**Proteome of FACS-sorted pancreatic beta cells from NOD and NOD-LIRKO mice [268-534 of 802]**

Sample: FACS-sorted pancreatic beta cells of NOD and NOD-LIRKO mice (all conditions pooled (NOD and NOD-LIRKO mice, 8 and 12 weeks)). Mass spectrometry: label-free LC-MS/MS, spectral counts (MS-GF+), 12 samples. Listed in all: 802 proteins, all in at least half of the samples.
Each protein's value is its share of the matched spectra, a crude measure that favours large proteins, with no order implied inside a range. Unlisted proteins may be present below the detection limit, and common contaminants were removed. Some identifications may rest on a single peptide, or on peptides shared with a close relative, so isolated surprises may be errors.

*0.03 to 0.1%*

| Gene | Protein id | Protein |
| --- | --- | --- |
| Aco2 | Q99KI0 | Aconitate hydratase, mitochondrial |
| Acp1 | Q9D358 | Low molecular weight phosphotyrosine protein phosphatase |
| Anxa4 | P97429 | Annexin A4 |
| Anxa6 | P14824 | Annexin A6 |
| Arcn1 | Q5XJY5 | Coatomer subunit delta |
| Arfgap3 | Q9D8S3 | ADP-ribosylation factor GTPase-activating protein 3 |
| Arsb | P50429 | Arylsulfatase B |
| Atp5me | Q06185 | ATP synthase F(0) complex subunit e, mitochondrial |
| Atp6v1f | Q9D1K2 | V-type proton ATPase subunit F |
| Bag2 | Q91YN9 | BAG family molecular chaperone regulator 2 |
| Bag3 | Q9JLV1 | BAG family molecular chaperone regulator 3 |
| Bcas2 | Q9D287 | Pre-mRNA-splicing factor SPF27 |
| Bola1 | Q9D8S9 | BolA-like protein 1 |
| Bola3 | Q8CEI1 | BolA-like protein 3 |
| Capza2 | P47754 | F-actin-capping protein subunit alpha-2 |
| Cda | P56389 | Cytidine deaminase |
| Cdv3 | Q4VAA2 | Protein CDV3 |
| Chmp4b | Q9D8B3 | Charged multivesicular body protein 4b |
| Cltc | Q68FD5 | Clathrin heavy chain 1 |
| Cnpy3 | Q9DAU1 | Protein canopy homolog 3 |
| Copb1 | Q9JIF7 | Coatomer subunit beta |
| Cotl1 | Q9CQI6 | Coactosin-like protein |
| Creg1 | O88668 | Protein CREG1 |
| Cstf2 | Q8BIQ5 | Cleavage stimulation factor subunit 2 |
| Ctsa | P16675 | Lysosomal protective protein |
| Cyb5a | P56395 | Cytochrome b5 |
| Cyb5b | Q9CQX2 | Cytochrome b5 type B |
| Cycs | P62897 | Cytochrome c, somatic |
| Ddc | O88533 | Aromatic-L-amino-acid decarboxylase |
| Dlat | Q8BMF4 | Dihydrolipoyllysine-residue acetyltransferase component of pyruvate dehydrogenase complex, mitochondrial |
| Dlst | Q9D2G2 | Dihydrolipoyllysine-residue succinyltransferase component of 2-oxoglutarate dehydrogenase complex, mitochondrial |
| Dynlrb1 | P62627 | Dynein light chain roadblock-type 1 |
| Eef1a1 | P10126 | Elongation factor 1-alpha 1 |
| Eef1g | Q9D8N0 | Elongation factor 1-gamma |
| Eif3g | Q9Z1D1 | Eukaryotic translation initiation factor 3 subunit G |
| Eif4a2 | P10630 | Eukaryotic initiation factor 4A-II |
| Eif4h | Q9WUK2 | Eukaryotic translation initiation factor 4H |
| Eif6 | O55135 | Eukaryotic translation initiation factor 6 |
| Elob | P62869 | Elongin-B |
| Eloc | P83940 | Elongin-C |
| Erlec1 | Q8VEH8 | Endoplasmic reticulum lectin 1 |
| Ero1b | Q8R2E9 | ERO1-like protein beta |
| Ethe1 | Q9DCM0 | Persulfide dioxygenase ETHE1, mitochondrial |
| Fahd2a | Q3TC72 | Oxaloacetate tautomerase Fahd2a, mitochondrial |
| Fdps | Q920E5 | Farnesyl pyrophosphate synthase |
| Flnb | Q80X90 | Filamin-B |
| Ftl1 | P29391 | Ferritin light chain 1 |
| Fubp1 | Q91WJ8 | Far upstream element-binding protein 1 |
| Glrx5 | Q80Y14 | Glutaredoxin-related protein 5, mitochondrial |
| Glud1 | P26443 | Glutamate dehydrogenase 1, mitochondrial |
| Gnao1 | P18872 | Guanine nucleotide-binding protein G(o) subunit alpha |
| Gng12 | Q9DAS9 | Guanine nucleotide-binding protein G(I)/G(S)/G(O) subunit gamma-12 |
| Gnptg | Q6S5C2 | N-acetylglucosamine-1-phosphotransferase subunit gamma |
| Gns | Q8BFR4 | N-acetylglucosamine-6-sulfatase |
| Gorasp1 | Q91X51 | Golgi reassembly-stacking protein 1 |
| Gorasp2 | Q99JX3 | Golgi reassembly-stacking protein 2 |
| Got1 | P05201 | Aspartate aminotransferase, cytoplasmic |
| Got2 | P05202 | Aspartate aminotransferase, mitochondrial |
| Grn | P28798 | Progranulin |
| H1-4 | P43274 | Histone H1.4 |
| Hist1h2af/H2ac12/H2ac15/… | Q8CGP5 | Histone H2A type 1-F |
| Hmgn2 | P09602 | Non-histone chromosomal protein HMG-17 |
| Hmgn3 | Q9DCB1 | High mobility group nucleosome-binding domain-containing protein 3 |
| Hnrnpd | Q60668 | Heterogeneous nuclear ribonucleoprotein D0 |
| Hnrnpf | Q9Z2X1 | Heterogeneous nuclear ribonucleoprotein F |
| Hscb | Q8K3A0 | Iron-sulfur cluster co-chaperone protein HscB |
| Hsp90ab1 | P11499 | Heat shock protein HSP 90-beta |
| Hspa1a/Hspa1b | Q61696 | Heat shock 70 kDa protein 1A |
| Hspa4 | Q61316 | Heat shock 70 kDa protein 4 |
| Hyi | Q8R1F5 | Putative hydroxypyruvate isomerase |
| Itpa | Q9D892 | Inosine triphosphate pyrophosphatase |
| Kgd4 | Q9CQX8 | Alpha-ketoglutarate dehydrogenase component 4 |
| Man2b1 | O09159 | Lysosomal alpha-mannosidase |
| Mettl26 | Q9DCS2 | Methyltransferase-like 26 |
| Mrpl12 | Q9DB15 | Large ribosomal subunit protein bL12m |
| Mtfr1l | Q9CWE0 | Mitochondrial fission regulator 1-like |
| Myef2 | Q8C854 | Myelin expression factor 2 |
| Myh9 | Q8VDD5 | Myosin-9 |
| Naga | Q9QWR8 | Alpha-N-acetylgalactosaminidase |
| Naxe | Q8K4Z3 | NAD(P)H-hydrate epimerase |
| Ndrg1 | Q62433 | Protein NDRG1 |
| NLTP_MOUSE | NLTP_MOUSE | Non-specific lipid-transfer protein |
| Nono | Q99K48 | Non-POU domain-containing octamer-binding protein |
| Npy | P57774 | Pro-neuropeptide Y |
| Nt5c | Q9JM14 | 5'(3')-deoxyribonucleotidase, cytosolic type |
| Os9 | Q8K2C7 | Protein OS-9 |
| Oxct1 | Q9D0K2 | Succinyl-CoA:3-ketoacid coenzyme A transferase 1, mitochondrial |
| Pabpc1 | P29341 | Polyadenylate-binding protein 1 |
| Pak2/Pak3 | Q8CIN4 | Serine/threonine-protein kinase PAK 2 |
| Pck2 | Q8BH04 | Phosphoenolpyruvate carboxykinase [GTP], mitochondrial |
| Pcmt1 | P23506 | Protein-L-isoaspartate(D-aspartate) O-methyltransferase |
| Pdxk | Q8K183 | Pyridoxal kinase |
| Pfn1 | P62962 | Profilin-1 |
| Pgp | Q8CHP8 | Glycerol-3-phosphate phosphatase |
| PHB_MOUSE | PHB_MOUSE | Prohibitin |
| Pin1 | Q9QUR7 | Peptidyl-prolyl cis-trans isomerase NIMA-interacting 1 |
| Pnp | P23492 | Purine nucleoside phosphorylase |
| Pnpo | Q91XF0 | Pyridoxine-5'-phosphate oxidase |
| Prpf19 | Q99KP6 | Pre-mRNA-processing factor 19 |
| Psma5 | Q9Z2U1 | Proteasome subunit alpha type-5 |
| Psmb4 | P99026 | Proteasome subunit beta type-4 |
| Psmb7 | P70195 | Proteasome subunit beta type-7 |
| Psmd11 | Q8BG32 | 26S proteasome non-ATPase regulatory subunit 11 |
| Psme1 | P97371 | Proteasome activator complex subunit 1 |
| Psme2 | P97372 | Proteasome activator complex subunit 2 |
| Puf60 | Q3UEB3 | Poly(U)-binding-splicing factor PUF60 |
| Pura | P42669 | Transcriptional activator protein Pur-alpha |
| Pycr3 | Q9DCC4 | Pyrroline-5-carboxylate reductase 3 |
| Qdpr | Q8BVI4 | Dihydropteridine reductase |
| Rab1a | P62821 | Ras-related protein Rab-1A |
| Rbm3 | O89086 | RNA-binding protein 3 |
| RNT2_MOUSE | RNT2_MOUSE | Ribonuclease T2 |
| Rpia | P47968 | Ribose-5-phosphate isomerase |
| Rpl13 | P47963 | Large ribosomal subunit protein eL13 |
| Rpl29 | P47915 | Large ribosomal subunit protein eL29 |
| Rpl31 | P62900 | Large ribosomal subunit protein eL31 |
| Rpl35 | Q6ZWV7 | Large ribosomal subunit protein uL29 |
| Rps27a | P62983 | Ubiquitin-ribosomal protein eS31 fusion protein |
| Rps6 | P62754 | Small ribosomal subunit protein eS6 |
| Rps7 | P62082 | Small ribosomal subunit protein eS7 |
| RTRAF | Q9CQE8 | RNA transcription, translation and transport factor protein |
| Ruvbl2 | Q9WTM5 | RuvB-like 2 |
| Scfd1 | Q8BRF7 | Sec1 family domain-containing protein 1 |
| Scgn | Q91WD9 | Secretagogin |
| Selenof | Q9ERR7 | Selenoprotein F |
| SELR1_MOUSE | SELR1_MOUSE | Sel1 repeat-containing protein 1 |
| Septin2 | P42208 | Septin-2 |
| Sf3b5 | Q923D4 | Splicing factor 3B subunit 5 |
| Sh3bgrl3 | Q91VW3 | SH3 domain-binding glutamic acid-rich-like protein 3 |
| Slc2a2 | P14246 | Solute carrier family 2, facilitated glucose transporter member 2 |
| Slc3a2 | P10852 | Amino acid transporter heavy chain SLC3A2 |
| Snap25 | P60879 | Synaptosomal-associated protein 25 |
| Snap29 | Q9ERB0 | Synaptosomal-associated protein 29 |
| Snu13 | Q9D0T1 | NHP2-like protein 1 |
| Spock1 | Q62288 | Testican-1 |
| Sra1 | Q80VJ2 | Steroid receptor RNA activator 1 |
| Sri | Q6P069 | Sorcin |
| Srp9 | P49962 | Signal recognition particle 9 kDa protein |
| Srrm2 | Q8BTI8 | Serine/arginine repetitive matrix protein 2 |
| Srsf3 | P84104 | Serine/arginine-rich splicing factor 3 |
| St13 | Q99L47 | Hsc70-interacting protein |
| Strap | Q9Z1Z2 | Serine-threonine kinase receptor-associated protein |
| Taldo1 | Q93092 | Transaldolase |
| Timm10 | P62073 | Mitochondrial import inner membrane translocase subunit Tim10 |
| Timm9 | Q9WV98 | Mitochondrial import inner membrane translocase subunit Tim9 |
| Tkt | P40142 | Transketolase |
| Tmed4 | Q8R1V4 | Transmembrane emp24 domain-containing protein 4 |
| Tmem263 | Q9DAM7 | Transmembrane protein 263 |
| Tmod2 | Q9JKK7 | Tropomodulin-2 |
| Tollip | Q9QZ06 | Toll-interacting protein |
| Tpm3 | P21107 | Tropomyosin alpha-3 chain |
| Trmt112 | Q9DCG9 | Multifunctional methyltransferase subunit TRM112-like protein |
| Ttr | P07309 | Transthyretin |
| Tubb3 | Q9ERD7 | Tubulin beta-3 chain |
| Txn2 | P97493 | Thioredoxin, mitochondrial |
| Txndc12 | Q9CQU0 | Thioredoxin domain-containing protein 12 |
| Txndc5 | Q91W90 | Thioredoxin domain-containing protein 5 |
| Txnl1 | Q8CDN6 | Thioredoxin-like protein 1 |
| Uap1l1 | Q3TW96 | UDP-N-acetylhexosamine pyrophosphorylase-like protein 1 |
| Uba1 | Q02053 | Ubiquitin-like modifier-activating enzyme 1 |
| Uba5 | Q8VE47 | Ubiquitin-like modifier-activating enzyme 5 |
| Ube2v1 | Q9CZY3 | Ubiquitin-conjugating enzyme E2 variant 1 |
| Ubqln1 | Q8R317 | Ubiquilin-1 |
| Ubqln2 | Q9QZM0 | Ubiquilin-2 |
| Ucn3 | Q924A4 | Urocortin-3 |
| UK114_MOUSE | UK114_MOUSE | Ribonuclease UK114 |
| Vbp1 | P61759 | Prefoldin subunit 3 |
| Vegfa | Q00731 | Vascular endothelial growth factor A, long form |
| Vmac | Q8BP01 | Vimentin-type intermediate filament-associated coiled-coil protein |
| Ywhab | Q9CQV8 | 14-3-3 protein beta/alpha |
| Zzz3 | Q6KAQ7 | ZZ-type zinc finger-containing protein 3 |

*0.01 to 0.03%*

| Gene | Accession | Protein |
| --- | --- | --- |
| Aars1 | Q8BGQ7 | Alanine--tRNA ligase, cytoplasmic |
| Abhd14b | Q8VCR7 | Putative protein-lysine deacylase ABHD14B |
| Acaa2 | Q8BWT1 | 3-ketoacyl-CoA thiolase, mitochondrial |
| Actbl2 | Q8BFZ3 | Beta-actin-like protein 2 |
| Actn4 | P57780 | Alpha-actinin-4 |
| Acyp1 | P56376 | Acylphosphatase-1 |
| Adh5 | P28474 | Alcohol dehydrogenase class-3 |
| Akr1b1 | P45376 | Aldo-keto reductase family 1 member B1 |
| Akr1c13 | Q8VC28 | Aldo-keto reductase family 1 member C13 |
| Arg1 | Q61176 | Arginase-1 |
| Arpin | Q9D0A3 | Arpin |
| As3mt | Q91WU5 | Arsenite methyltransferase |
| Atox1 | O08997 | Copper transport protein ATOX1 |
| Atp6v1h | Q8BVE3 | V-type proton ATPase subunit H |
| Chmp5 | Q9D7S9 | Charged multivesicular body protein 5 |
| Cndp2 | Q9D1A2 | Cytosolic non-specific dipeptidase |
| Cope | O89079 | Coatomer subunit epsilon |
| Cops8 | Q8VBV7 | COP9 signalosome complex subunit 8 |
| Cox4i1 | P19783 | Cytochrome c oxidase subunit 4 isoform 1, mitochondrial |
| Cstb | Q62426 | Cystatin-B |
| Ctbs | Q8R242 | Di-N-acetylchitobiase |
| Dazap1 | Q9JII5 | DAZ-associated protein 1 |
| DHAK_MOUSE | DHAK_MOUSE | Bifunctional ATP-dependent dihydroxyacetone kinase/FAD-AMP lyase (cyclizing) |
| Dpy30 | Q99LT0 | Protein dpy-30 homolog |
| Efhd2 | Q9D8Y0 | EF-hand domain-containing protein D2 |
| Eif4b | Q8BGD9 | Eukaryotic translation initiation factor 4B |
| Epcam | Q99JW5 | Epithelial cell adhesion molecule |
| Erh | P84089 | Enhancer of rudimentary homolog |
| Erlin2 | Q8BFZ9 | Erlin-2 |
| Fam136a | Q9CR98 | Protein FAM136A |
| Frzb | P97401 | Secreted frizzled-related protein 3 |
| Fth1 | P09528 | Ferritin heavy chain |
| G3bp2 | P97379 | Ras GTPase-activating protein-binding protein 2 |
| Gale | Q8R059 | UDP-glucose 4-epimerase |
| Gc | P21614 | Vitamin D-binding protein |
| Gmps | Q3THK7 | GMP synthase [glutamine-hydrolyzing] |
| Gprin1 | Q3UNH4 | G protein-regulated inducer of neurite outgrowth 1 |
| Gpsm1 | Q6IR34 | G-protein-signaling modulator 1 |
| Gsr | P47791 | Glutathione reductase, mitochondrial |
| H1-2/H1-3 | P15864 | Histone H1.2 |
| H3-3a/H3-5 | P84244 | Histone H3.3 |
| Hddc3 | Q9D114 | Guanosine-3',5'-bis(diphosphate) 3'-pyrophosphohydrolase MESH1 |
| Hdgf | P51859 | Hepatoma-derived growth factor |
| Hnrnpc | Q9Z204 | Heterogeneous nuclear ribonucleoproteins C1/C2 |
| Htra2 | Q9JIY5 | Serine protease HTRA2, mitochondrial |
| Iscu | Q9D7P6 | Iron-sulfur cluster assembly enzyme ISCU |
| Lamtor2 | Q9JHS3 | Ragulator complex protein LAMTOR2 |
| Lamtor4 | Q8CF66 | Ragulator complex protein LAMTOR4 |
| Lrrfip2 | Q91WK0 | Leucine-rich repeat flightless-interacting protein 2 |
| Mapre1 | Q61166 | Microtubule-associated protein RP/EB family member 1 |
| Mrfap1 | Q9CQL7 | MORF4 family-associated protein 1 |
| Mycbp | Q9EQS3 | c-Myc-binding protein |
| Ncl | P09405 | Nucleolin |
| Ndufb11 | O09111 | NADH dehydrogenase [ubiquinone] 1 beta subcomplex subunit 11, mitochondrial |
| Nudcd2 | Q9CQ48 | NudC domain-containing protein 2 |
| Pafah1b3 | Q61205 | Platelet-activating factor acetylhydrolase IB subunit alpha1 |
| PAIRB_MOUSE | PAIRB_MOUSE | Plasminogen activator inhibitor 1 RNA-binding protein |
| Pcbd2 | Q9CZL5 | Pterin-4-alpha-carbinolamine dehydratase 2 |
| Pdhx | Q8BKZ9 | Pyruvate dehydrogenase protein X component, mitochondrial |
| Pdlim5 | Q8CI51 | PDZ and LIM domain protein 5 |
| Pdxdc1 | Q99K01 | Pyridoxal-dependent decarboxylase domain-containing protein 1 |
| Pdyn | O35417 | Proenkephalin-B |
| Pmpcb | Q9CXT8 | Mitochondrial-processing peptidase subunit beta |
| Ppif | Q99KR7 | Peptidyl-prolyl cis-trans isomerase F, mitochondrial |
| Ppp1cb | P62141 | Serine/threonine-protein phosphatase PP1-beta catalytic subunit |
| Ppp2ca/Ppp2cb | P63330 | Serine/threonine-protein phosphatase 2A catalytic subunit alpha isoform |
| Prps1/Prps2 | Q9D7G0 | Ribose-phosphate pyrophosphokinase 1 |
| Psmd9 | Q9CR00 | 26S proteasome non-ATPase regulatory subunit 9 |
| Psmf1 | Q8BHL8 | Proteasome inhibitor PI31 subunit |
| Q91V76 | Q91V76 | Ester hydrolase C11orf54 homolog |
| Rnh1 | Q91VI7 | Ribonuclease inhibitor |
| Rpe | Q8VEE0 | Ribulose-phosphate 3-epimerase |
| Rpl21 | O09167 | Large ribosomal subunit protein eL21 |
| Rpl30 | P62889 | Large ribosomal subunit protein eL30 |
| Rpl4 | Q9D8E6 | Large ribosomal subunit protein uL4 |
| Rps11 | P62281 | Small ribosomal subunit protein uS17 |
| Rps15 | P62843 | Small ribosomal subunit protein uS19 |
| Rps19 | Q9CZX8 | Small ribosomal subunit protein eS19 |
| Rtcb | Q99LF4 | RNA-splicing ligase RtcB homolog |
| Scly | Q9JLI6 | Selenocysteine lyase |
| Smarce1 | O54941 | SWI/SNF-related matrix-associated actin-dependent regulator of chromatin subfamily E member 1 |
| Snx12 | O70493 | Sorting nexin-12 |
| Spock2 | Q9ER58 | Testican-2 |
| Sptan1 | P16546 | Spectrin alpha chain, non-erythrocytic 1 |
| Sucla2 | Q9Z2I9 | Succinate--CoA ligase [ADP-forming] subunit beta, mitochondrial |
| Sytl4 | Q9R0Q1 | Synaptotagmin-like protein 4 |
| Tomm22 | Q9CPQ3 | Mitochondrial import receptor subunit TOM22 homolog |
| Tpr | F6ZDS4 | Nucleoprotein TPR |
| Tubb4a | Q9D6F9 | Tubulin beta-4A chain |
| Twsg1 | Q9EP52 | Twisted gastrulation protein homolog 1 |
| Txnrd1 | Q9JMH6 | Thioredoxin reductase 1, cytoplasmic |
| Ube2n | P61089 | Ubiquitin-conjugating enzyme E2 N |
| Ube2v2 | Q9D2M8 | Ubiquitin-conjugating enzyme E2 variant 2 |
| Ubfd1 | Q78JW9 | Ubiquitin domain-containing protein UBFD1 |
| Wtap | Q9ER69 | Pre-mRNA-splicing regulator WTAP |
| Ywhae | P62259 | 14-3-3 protein epsilon |